## Drosophila melanogaster Nup188, Nucleoporin Nup188 [A0A0B4K859]

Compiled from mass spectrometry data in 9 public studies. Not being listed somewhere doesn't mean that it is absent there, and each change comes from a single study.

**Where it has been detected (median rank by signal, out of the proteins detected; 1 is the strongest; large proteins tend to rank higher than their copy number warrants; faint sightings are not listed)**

* S2R+ cells | #620 of 4200 (1 study)
* prepupa | #860 of 6900 (1 study)
* larva | #1100 of 5100 (2 studies, 550 to 1600)
* preblastoderm embryo extract | #990 of 2500 (1 study)
* head | #3300 of 5800 (2 studies, 3100 to 3600)

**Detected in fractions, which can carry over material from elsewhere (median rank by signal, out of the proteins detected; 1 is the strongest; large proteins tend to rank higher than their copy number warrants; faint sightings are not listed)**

* embryo, nuclear matrix | #64 of 1300 (1 study)
* embryo, nucleus | #500 of 3600 (1 study)
* Kc167 cells, nucleus | #660 of 3600 (1 study)